**Mus musculus Hspa13 Heat shock 70 kDa protein 13**

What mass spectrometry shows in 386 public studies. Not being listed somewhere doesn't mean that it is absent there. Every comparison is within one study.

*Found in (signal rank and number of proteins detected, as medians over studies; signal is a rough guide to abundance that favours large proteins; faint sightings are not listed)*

• tear fluid	no. 250 of 1300 (2 studies, 110 to 390)
• MIN6 cells	no. 600 of 5600 (2 studies, 570 to 640)
• pancreatic islets	no. 1100 of 5900 (5 studies, 790 to 1300)
• fetal liver HSPCs	no. 900 of 3300 (1 study)
• embryo head	no. 1400 of 7400 (1 study)
• RAW264.7 cells	no. 1200 of 5300 (3 studies, 850 to 4300)
• astrocytes	no. 1400 of 6800 (2 studies, 1200 to 1500)
• pancreas	no. 1400 of 7000 (3 studies, 1100 to 1400)
• podocytes	no. 1500 of 7400 (1 study)
• hippocampal neurons	no. 1600 of 7300 (2 studies, 1400 to 1700)
• lung fibroblasts	no. 1600 of 7100 (1 study)
• blood plasma	no. 800 of 1700 (2 studies, 690 to 910)
• intestinal crypt (Paneth cell-enriched)	no. 620 of 1000 (1 study)
• forebrain excitatory neurons	no. 1300 of 4700 (1 study)
• gonadal adipose tissue	no. 1600 of 6400 (1 study)
• embryonic cerebral cortex	no. 1700 of 6200 (2 studies, 1600 to 1800)
• rectus femoris muscle	no. 1200 of 2700 (1 study)
• forebrain	no. 2000 of 7600 (1 study)
• calvarial osteoblasts	no. 1600 of 4800 (1 study)
• Neuro-2a cells	no. 2000 of 7200 (2 studies, 960 to 3100)
• GT1-7 cells	no. 1500 of 3700 (1 study)
• cortical cultures (Mus musculus with Human alphaherpesvirus 1)	no. 1600 of 4100 (1 study)
• saliva	no. 1300 of 2700 (1 study)
• pancreatic epithelial cells	no. 1800 of 5400 (1 study)
• somites	no. 2200 of 7500 (1 study)
• intestinal epithelial cells	no. 2200 of 7300 (1 study)
• ML-1 cells	no. 2100 of 7000 (1 study)
• neural stem cells	no. 2100 of 6500 (2 studies)
• pancreatic cancer cells	no. 2200 of 7100 (1 study)
• cortical cultures	no. 1700 of 4200 (1 study)
• cerebrospinal fluid	no. 1100 of 1900 (1 study)
• immortalized macrophages	no. 1800 of 4900 (1 study)
• embryonic fibroblasts	no. 2100 of 6400 (20 studies, middle half 1800 to 2400)
• ovary	no. 2200 of 6900 (2 studies, 1900 to 2600)
• hepatocytes	no. 2000 of 5300 (4 studies, 1400 to 2600)
• granulosa cells	no. 1500 of 3200 (1 study)
• cortical neurons (Mus musculus with West Nile virus)	no. 1900 of 4800 (1 study)
• reprogrammed hepatocytes	no. 1700 of 3800 (1 study)
• fibroblasts	no. 2200 of 6400 (2 studies, 2100 to 2400)
• cortical neurons	no. 2100 of 5800 (6 studies, 1400 to 3000)
• colon epithelium (Mus musculus with Citrobacter rodentium)	no. 2200 of 6300 (1 study)
• gonadal white adipocytes	no. 2500 of 7600 (1 study)
• blood myeloid cells	no. 2200 of 6000 (1 study)
• T cells	no. 2300 of 6800 (2 studies, 760 to 3900)
• subcutaneous white adipose tissue	no. 2200 of 6100 (3 studies, 1700 to 2600)
• primary neurons	no. 2700 of 9200 (1 study)
• hypothalamus	no. 2200 of 6200 (6 studies, 1500 to 3300)
• colon	no. 2700 of 8800 (3 studies, 2200 to 3600)
• liver-recruited macrophages	no. 2000 of 4600 (1 study)
• Paneth cells	no. 2000 of 4600 (1 study)
• sperm	no. 1900 of 4200 (1 study)
• anterior presomitic mesoderm	no. 2500 of 7500 (1 study)
• inhibitory forebrain neurons	no. 1800 of 3800 (1 study)
• cardiac outflow tract	no. 2300 of 6200 (1 study)
• C2C12 cells	no. 2300 of 6100 (2 studies, 1600 to 3000)
• posterior presomitic mesoderm	no. 2600 of 7400 (1 study)
• muscle stem cells	no. 2500 of 6900 (1 study)
• brain endothelial cells	no. 2400 of 6400 (2 studies, 1800 to 3000)
• mini-oocytes	no. 2300 of 6000 (1 study)
• Paneth cells (Mus musculus with Salmonella enterica)	no. 2000 of 4600 (1 study)
• Y1 cells	no. 1800 of 3400 (1 study)
• hepatoma cells	no. 2800 of 8600 (1 study)
• cortex	no. 2300 of 5400 (2 studies, 1800 to 2700)
• neuroblastoma tumor	no. 2800 of 8200 (2 studies, 2700 to 2900)
• spermatocytes	no. 2600 of 7000 (1 study)
• tail tendon	no. 1500 of 2300 (1 study)
• dentate gyrus	no. 2200 of 4700 (1 study)
• submandibular gland	no. 2000 of 3900 (1 study)
• CLU177 cells	no. 2100 of 4100 (1 study)
• primary myoblasts	no. 2300 of 5000 (2 studies, 1800 to 2800)
• spinal cord neural stem cells	no. 2400 of 5400 (1 study)
• sublingual gland	no. 2000 of 3900 (1 study)
• epididymal white adipose tissue	no. 2400 of 5500 (4 studies, 1900 to 2900)
• macrophages	no. 2400 of 5500 (2 studies, 2000 to 2900)
• cortico-hippocampal neurons	no. 2000 of 3800 (1 study)
• liver	no. 2400 of 5300 (63 studies, middle half 2000 to 2700)
• skin fibroblasts	no. 2400 of 5400 (1 study)
• lens	no. 1900 of 3200 (1 study)
• bEnd.3 cells	no. 2400 of 5300 (2 studies, 2400 to 2500)
• thalamus	no. 3200 of 8800 (1 study)
• splenic red pulp macrophages	no. 2700 of 6400 (1 study)
• lung tumor	no. 2400 of 5000 (2 studies, 2300 to 2400)
• spinal cord macrophages	no. 3100 of 8400 (1 study)
• lineage-negative bone marrow cells	no. 2200 of 4000 (1 study)
• glomeruli	no. 3400 of 9700 (1 study)
• spermatogonia	no. 2900 of 7300 (1 study)
• cortical astrocytes	no. 2800 of 6500 (1 study)
• microglia	no. 2800 of 6300 (7 studies, 1400 to 4600)
• primary hepatocytes	no. 2500 of 4900 (2 studies, 2400 to 2600)
• left atrium	no. 2600 of 5500 (1 study)
• mast cells	no. 2900 of 6600 (1 study)
• B cells	no. 3100 of 7500 (1 study)
• cultured microglia	no. 3000 of 7000 (1 study)
• peritoneal macrophages	no. 3000 of 6800 (1 study)
• brainstem	no. 2500 of 5000 (2 studies, 2100 to 3000)
• N9 microglia	no. 2900 of 6300 (1 study)
• colon epithelial cells	no. 3000 of 6800 (3 studies, 2500 to 3700)
• bone marrow	no. 3200 of 7600 (2 studies, 2600 to 3700)
• bone marrow inflammatory monocytes	no. 3000 of 6700 (1 study)
• NCU10K cells	no. 2200 of 3600 (1 study)
• large intestine	no. 3100 of 7300 (1 study)
• pluripotent stem cells	no. 3100 of 7000 (1 study)
• neocortex	no. 2700 of 5100 (1 study)
• round spermatids	no. 3100 of 7000 (1 study)
• preosteoclasts	no. 2800 of 5600 (1 study)
• NIH-3T3 cells	no. 2800 of 5500 (4 studies, 2200 to 2900)
• cultured hippocampal neurons	no. 2500 of 4400 (1 study)
• Hoxb8-derived macrophages	no. 2700 of 5100 (2 studies, 2300 to 3100)
• small intestine	no. 2900 of 6000 (2 studies, 2900 to 3000)
• kidney tubules	no. 2900 of 6100 (2 studies, 2800 to 3100)
• brain	no. 3100 of 6600 (19 studies, middle half 2700 to 3600)
• visceral adipose tissue	no. 3600 of 8700 (1 study)
• stomach	no. 3300 of 7700 (3 studies, 2700 to 3800)
• small intestine epithelium	no. 2700 of 4900 (1 study)
• skeletal muscle	no. 3400 of 7500 (2 studies, 2300 to 4400)
• lung	no. 3100 of 6500 (12 studies, middle half 2600 to 3900)
• blood progenitor cells	no. 3500 of 8300 (1 study)
• hematopoietic progenitor cells	no. 3200 of 6600 (1 study)
• cortical GFP-negative cells	no. 2700 of 4700 (1 study)
• full-grown oocytes	no. 2600 of 4200 (1 study)
• MEF cells	no. 2800 of 5100 (1 study)
• subcutaneous adipose tissue	no. 3700 of 8700 (1 study)
• alveolar type 2 cells	no. 2500 of 3700 (1 study)
• hippocampus	no. 3100 of 6000 (15 studies, middle half 2700 to 3300)
• Th2 cells	no. 3500 of 7200 (1 study)
• intestine	no. 3600 of 7800 (2 studies)
• nucleus accumbens	no. 3000 of 5400 (1 study)
• right atrium	no. 3000 of 5500 (1 study)
• glomerulus	no. 3500 of 7200 (2 studies, 3500 to 3600)
• cerebral cortex	no. 3300 of 6500 (6 studies, 2400 to 3900)
• pancreatic cancer organoids	no. 3000 of 5100 (1 study)
• circle of Willis	no. 2600 of 4000 (1 study)
• tenocytes	no. 3300 of 6200 (1 study)
• retina	no. 3100 of 5400 (6 studies, 2900 to 3900)
• neural retina	no. 3300 of 6200 (2 studies, 2900 to 3700)
• kidney	no. 3400 of 6600 (11 studies, middle half 2600 to 4100)
• sciatic nerve	no. 3500 of 7000 (3 studies, 2200 to 4600)
• striatum	no. 3600 of 7200 (4 studies, 2800 to 4100)
• pericytes	no. 3000 of 5000 (1 study)
• Ba/F3 cells	no. 3000 of 4900 (1 study)
• natural killer cells	no. 2900 of 4600 (2 studies, 2800 to 3000)
• cardiomyocytes	no. 3200 of 5800 (2 studies, 3200 to 3300)
• right ventricle	no. 3000 of 5000 (2 studies, 2700 to 3400)
• B16 cells	no. 3200 of 5600 (1 study)
• calvaria	no. 2900 of 4600 (1 study)
• head	no. 3300 of 5800 (1 study)
• testis	no. 3800 of 7800 (4 studies, 3500 to 4800)
• E0771 cells	no. 3400 of 6000 (1 study)
• prefrontal cortex	no. 3300 of 5600 (2 studies, 3000 to 3500)
• activated CD4+ T cells	no. 3000 of 4800 (1 study)
• aorta	no. 3000 of 4800 (1 study)
• peritoneal mast cells	no. 3000 of 4700 (1 study)
• AML cells	no. 3300 of 5600 (1 study)
• cerebellum	no. 3600 of 6600 (5 studies, 3400 to 4000)
• B16-F10 cells	no. 3800 of 7400 (1 study)
• LLC cells	no. 3300 of 5500 (1 study)
• embryonic stem cells	no. 3600 of 6400 (9 studies, middle half 2900 to 4200)
• bone marrow-derived macrophages	no. 3600 of 6300 (6 studies, 3000 to 3900)
• NSC-34 cells	no. 3600 of 6300 (1 study)
• Hoxb8 progenitor cells	no. 3100 of 4800 (1 study)
• spleen	no. 4100 of 8100 (7 studies, 3000 to 4600)
• mIMCD3 cells	no. 3400 of 5400 (1 study)
• brown adipose tissue	no. 3600 of 6000 (4 studies, 1300 to 4300)
• heart left ventricle	no. 3300 of 5100 (1 study)
• embryo	no. 3500 of 5700 (1 study)
• heart	no. 3800 of 6500 (3 studies, 2900 to 4000)
• IMG microglial cells	no. 4100 of 7700 (2 studies, 3900 to 4400)
• γδT17 cells	no. 3700 of 6100 (1 study)
• immortalized bone marrow-derived macrophages	no. 3400 of 5100 (1 study)
• left ventricle	no. 3300 of 4800 (1 study)
• LM3 cells	no. 3700 of 5800 (1 study)
• thoracic aorta	no. 4300 of 7900 (1 study)
• MutuDC cells	no. 3900 of 6400 (1 study)
• spinal cord stem cell cultures	no. 3400 of 4900 (1 study)
• adipose tissue	no. 3900 of 6500 (1 study)
• J774A.1 cells	no. 3800 of 5900 (1 study)
• BV-2 cells	no. 3800 of 6200 (3 studies, 3400 to 4500)
• Hepa 1-6 cells	no. 4300 of 7800 (1 study)
• dorsal root ganglion	no. 4400 of 7900 (3 studies, 3500 to 4500)
• iKras PDAC cells	no. 3500 of 5100 (1 study)
• CD8+ T cells	no. 4400 of 7400 (6 studies, 2900 to 5000)
• ileum	no. 4100 of 6100 (1 study)
• femur	no. 4100 of 6200 (1 study)
• activated B cells	no. 4700 of 7800 (2 studies, 4600 to 4900)
• cytotoxic T cells	no. 4200 of 6000 (1 study)
• pelvis	no. 4200 of 6100 (1 study)
• kidney glomerulus	no. 5100 of 8800 (1 study)
• CD4+ T cells	no. 4700 of 7200 (2 studies, 4500 to 4900)
• thymus	no. 5200 of 7900 (2 studies)

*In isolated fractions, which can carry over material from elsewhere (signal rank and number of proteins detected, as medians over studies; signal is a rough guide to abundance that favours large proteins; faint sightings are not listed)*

• 8661 pancreatic cancer cells, culture medium	no. 80 of 2600 (1 study)
• 9091 pancreatic cancer cells, culture medium	no. 200 of 2700 (1 study)
• MIN6 cells, extracellular vesicles	no. 180 of 1100 (1 study)
• brain endothelial cells, culture medium	no. 260 of 2000 (1 study)
• B16-F10 cells, extracellular vesicles	no. 310 of 1300 (1 study)
• reprogrammed hepatocytes, culture medium	no. 460 of 1700 (1 study)
• pancreatic cancer cells, culture medium	no. 620 of 2800 (1 study)
• small intestinal epithelial cells, membranes	no. 1000 of 6400 (1 study)
• C2C12 cells, cytoplasm	no. 1200 of 6900 (1 study)
• hepatic stellate cells, membranes	no. 920 of 3900 (1 study)
• brain endothelial cells, extracellular vesicles	no. 1100 of 4900 (1 study)
• bone marrow, membranes	no. 1500 of 8500 (1 study)
• cancer-associated fibroblasts, culture medium	no. 950 of 3400 (1 study)
• mesothelial cells, membranes	no. 1300 of 6000 (1 study)

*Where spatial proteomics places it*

• endoplasmic reticulum	cortical neurons, primary neurons
• endoplasmic reticulum and golgi apparatus	E14TG2a cells

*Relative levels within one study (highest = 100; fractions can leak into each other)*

• liver 100, kidney 63, brain 56
• lung 100, thymus 16, spleen 14
• liver 100, brain 67, kidney 57
• liver 100, gonadal adipose tissue 92, subcutaneous white adipose tissue 82, brain 50, down to heart 29
• paw skin 100, dorsal spinal cord 49, dorsal root ganglion 41, sciatic nerve 36
• fractions of neural stem cells: whole 100, nucleus 93, cytosol 31
• septum 100, tectum 94, striatum 93, frontal cortex 77, down to cerebellum 46
• fractions of 4T1 cells: motile vesicles 100, blebbisomes 24, small extracellular vesicles 21, 2800 g pellet 17, down to large extracellular vesicles 10

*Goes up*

• primary B cells from mouse lymph nodes, activated in culture; LPS + IL-4 stimulation vs naive: 2.3-fold (n=3)
• primary B cells from mouse lymph nodes; activated vs naive: 4.6-fold (n=3)
• CD19+ B cells sorted from lymph nodes of adult C57BL/6 mice; LPS and IL-4 (24 h) vs naive: 3.4-fold (n=3)
• B cells purified from lymph nodes of adult C57BL/6 mice; anti-CD40 + IL-4 (40 h) vs naive: 2.5-fold (n=3)
• B cells purified from lymph nodes of adult C57BL/6 mice; anti-IgM + IL-4 (40 h) vs naive: 2.1-fold (n=3)
• cytoplasmic fraction of bone marrow cells from INR leukemic mice co-cultured with bone marrow endothelial cells; Compound 27 Elovl1 inhibitor (5 days) vs vehicle: 1.6-fold (n=3)
• conditioned serum-free medium of differentiated C2C12 myotubes; insulin (10 nM, 6 h) vs untreated: 1.8-fold (n=5)
• primary CD4+ T cells from mice transduced with an empty vector; CD3/CD28 activation for 24 h vs non-stimulated, empty vector: 1.9-fold (n=4)
• primary CD4+ T cells from mice transduced with an empty vector; CD3/CD28 activation for 48 h vs non-stimulated, empty vector: 2.2-fold (n=4)
• CD8+ T cells from wild-type mice; CD3/CD28 stimulation for 48 h vs not stimulated, Foxk1 knockout: 1.7-fold (n=4)
• EpCAM+ colonic epithelial cells sorted from distal colon of C57BL/6 mice; wild-type C. rodentium-attached cells (6 dpi) vs uninfected: 1.6-fold (n=3)
• EpCAM+ colonic epithelial cells sorted from distal colon of C57BL/6 mice; CRM12 C. rodentium-attached cells (6 dpi) vs uninfected: 1.7-fold (n=3)
• mouse embryonic fibroblasts and early iPSC colonies during reprogramming with Yamanaka factors; CYLD-deficient vs wild-type, day 3 of reprogramming: 1.6-fold (n=3)
• conditioned Opti-MEM medium (secretome) of doxycycline-induced Cas9 mouse embryonic fibroblasts; Dmxl1 and Dmxl2 double knockout vs control sgRNA: 3.1-fold (n=5)
• mouse CCE embryonic stem cells; Lsd1 knockout vs wild type: 1.4-fold (n=4)
• mouse embryonic stem cell-derived gastruloids; 72 h vs 0 h: 1.6-fold (n=3)
• mouse embryonic stem cell-derived gastruloids; 96 h vs 0 h: 2.2-fold (n=3)
• mouse embryonic stem cell-derived gastruloids; 120 h vs 0 h: 2.1-fold (n=3)
• mitochondria isolated from liver of adult C3H/HeJ mice; DEN-induced tumor vs saline-treated liver: 2.4-fold (n=8)
• mitochondria isolated from liver of adult C3H/HeJ mice; DEN-induced tumor vs nontumor tissue of DEN-treated mice: 2.8-fold (n=9)
• liver of mice; HPRT1 DsiRNA lipid nanoparticles vs no lipid nanoparticles, wild type: 2.1-fold (n=3)
• mouse embryonic fibroblast (MEF) cells; osmotic stress (sucrose 450 mosm/L, 24 h) vs control medium, both mock transfected: 3.4-fold (n=5)
• mouse embryonic fibroblast (MEF) cells; osmotic stress (sucrose 450 mosm/L, 24 h) vs control medium, both Bpgm knockdown: 3-fold (n=5)
• mouse MH22a hepatoma cells; tirapazamine-resistant subline (kept in 5 µM tirapazamine) vs parental line: 1.9-fold (n=3)
• oocyte-like cells (mini-oocytes) induced in culture from mouse embryonic stem cells vs fully grown oocytes collected from ovaries of mice; 4F mini-oocytes (day 21) vs in vivo fully grown oocytes: 1.7-fold (n=3)
• neocortex lysate of CD-1 mice; E15.5 vs E14: 1.7-fold (n=3)
• sorted male germ cells from mouse testis; zygotene vs leptotene spermatocytes: 2-fold (n=3)
• tear fluid of C57BL/6 mice; female vs male, in aged mice: 2.4-fold (n=9)
• testes of adult mice; Mov10l1 conditional knockout vs littermate control: 2-fold (n=5)

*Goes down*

• secreted proteins in concentrated culture supernatant of mouse 9091 pancreatic cancer cells; trametinib plus nintedanib (3 days) vs untreated: 4.7-fold (n=3)
• secreted proteins in concentrated culture supernatant of mouse 9091 pancreatic cancer cells; trametinib plus nintedanib (7 days) vs untreated: 4.9-fold (n=3)
• brain of C57BL/6J mice; 4 weeks vs 1 week of age: 1.8-fold (n=9)
• mitochondria isolated from immortalized mouse brown adipocytes differentiated in culture; Mtch2 siRNA knockdown vs control siRNA: 1.6-fold (n=4)
• in vitro activated cytotoxic T lymphocytes from mouse, maintained in IL-2; cycloheximide vs none, during 4.5 h anti-CD3 restimulation, wild type: 2.6-fold (n=4)
• in vitro activated cytotoxic T lymphocytes from mouse, maintained in IL-2; cycloheximide vs none, during 4.5 h anti-CD3 restimulation, Usp30 knockout: 2.2-fold (n=4)
• mouse embryonic fibroblasts and early iPSC colonies during reprogramming with Yamanaka factors; day 3 vs day 0 of reprogramming, wild-type: 1.8-fold (n=3)
• mouse embryonic fibroblasts and early iPSC colonies during reprogramming with Yamanaka factors; day 3 vs day 0 of reprogramming, CYLD-deficient: 2.4-fold (n=3)
• mouse embryonic stem cells (E14TG2a) differentiated towards epiblast-like cells; 48 h of epiblast-like cell induction vs untreated: 2-fold (n=4)
• mouse embryonic stem cells (E14TG2a) differentiated towards epiblast-like cells; 72 h of epiblast-like cell induction vs untreated: 1.7-fold (n=4)
• female 1.8 XX mouse embryonic stem cells; XO vs XX wild type: 1.7-fold (n=6)
• mouse CCE embryonic stem cells; wild-type LSD1 rescue vs Lsd1 knockout: 1.3-fold (n=4)
• ultrapure mitochondria isolated from liver of adult male C57BL/6N mice on a chow diet; IMT vs vehicle, both on a chow diet: 1.5-fold (n=3)
• liver of mice; liver-specific Lonp1 knockout vs wild type: 2.9-fold (n=3)
• quiescent primary lung fibroblasts from mice, grown to confluence in culture; 450 mOsm/l medium vs 350 mOsm/l control, both at 37 °C: 1.3-fold (n=2)
• quiescent primary lung fibroblasts from mice, grown to confluence in culture; 32 °C vs 37 °C, both in 350 mOsm/l medium: 2-fold (n=2)
• oocytes isolated from mouse ovaries; postnatal day 15 vs day 10: 2.1-fold (n=6)
• pancreas of mice; cerulein-induced acute pancreatitis vs sham: 1.6-fold (n=6)
• conditioned medium of cultured pancreatic cancer cells derived from KPCP mouse tumors; BB94 vs DMSO: 1.9-fold (n=3)
• sciatic nerve of C57BL/6J mice; 14-week-old vs 4-week-old females: 1.8-fold (n=3)

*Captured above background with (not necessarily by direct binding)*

• TurboID streptavidin pull-downs from mouse embryonic fibroblast cells; TurboID pull-down vs general negative control: 2.6-fold (n=5)

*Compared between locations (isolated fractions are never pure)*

• extracellular vesicles from mouse 4T1 breast cancer cells; MoVes vs small EVs: 5.2-fold higher (n=3)
• extracellular vesicles from mouse 4T1 breast cancer cells; MoVes vs large EVs: 9.1-fold higher (n=3)
• Mus musculus brain; pericentric heterochromatin vs whole nuclei, brain: quantified only in brain nuclei (n=3)
• Mus musculus; cerebellum vs frontal cortex: 1.7-fold lower (n=8)
• Mus musculus; liver vs brain: 1.8-fold higher (n=2)
• Mus musculus; liver vs brain: 1.5-fold higher (n=2)
• mouse neural stem cells; nucleus vs cytosol: 2.7-fold higher (n=4)
• Mus musculus; sorted mast cells vs total peritoneal exudate cells: 2.8-fold higher (n=6)
• Mus musculus; pDC vs cDC2: 2-fold higher (n=4)